## BT_4059 – NADH dehydrogenase I, chain M in Bacteroides thetaiotaomicron

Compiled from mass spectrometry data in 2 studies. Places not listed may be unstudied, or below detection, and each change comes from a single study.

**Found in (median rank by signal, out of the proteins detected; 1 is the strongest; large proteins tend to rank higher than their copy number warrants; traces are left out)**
* cultured cells; #1400 of 2200 (1 study)

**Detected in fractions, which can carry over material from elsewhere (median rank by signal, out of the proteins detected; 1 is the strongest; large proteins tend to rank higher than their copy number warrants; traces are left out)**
* cultured cells, membranes; #430 of 3200 (1 study)

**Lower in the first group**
* BT1221 (G6PDH) deletion vs wild type [whole cells of Bacteroides thetaiotaomicron VPI-5482]: 1.9x (n=6)
* rokA (glucokinase) deletion vs wild type [whole cells of Bacteroides thetaiotaomicron VPI-5482]: 4x (n=5)
* rokA deletion in ppGpp0 background vs ppGpp0 alone [whole cells of Bacteroides thetaiotaomicron VPI-5482]: 4.3x (n=6)